# ZMO0423 FeS assembly protein SufB, Zymomonas mobilis

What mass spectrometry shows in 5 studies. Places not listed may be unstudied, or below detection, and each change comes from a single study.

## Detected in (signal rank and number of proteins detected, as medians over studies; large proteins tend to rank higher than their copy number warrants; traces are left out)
  cultured cells; no. 460 of 1500 (5 studies, 410 to 520)

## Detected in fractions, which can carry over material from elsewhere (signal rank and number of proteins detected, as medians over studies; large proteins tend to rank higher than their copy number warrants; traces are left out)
  cultured cells, culture medium; no. 350 of 1200 (1 study)

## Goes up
  oxygen exposure for 30 min vs anaerobic time zero [Zymomonas mobilis ZM4 cultures in minimal glucose medium]: 1.6x (n=3)
  oxygen exposure for 60 min vs anaerobic time zero [Zymomonas mobilis ZM4 cultures in minimal glucose medium]: 2.1x (n=3)
  oxygen exposure for 120 min vs anaerobic time zero [Zymomonas mobilis ZM4 cultures in minimal glucose medium]: 2.6x (n=3)
  aerobic vs anaerobic growth, rich medium, growth phase [Zymomonas mobilis ZM4 cells grown in rich medium with glucose]: 4.3x (n=3)
  aerobic vs anaerobic growth, rich medium, stationary phase [Zymomonas mobilis ZM4 cells grown in rich medium with glucose]: 5.3x (n=3)

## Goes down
  sucrose-adapted growth vs glucose growth [extracellular fraction (culture supernatant) of Zymomonas mobilis ZM4 expressing Caulobacter crescentus glycosyl hydrolase GH3]: 1.7x (n=3)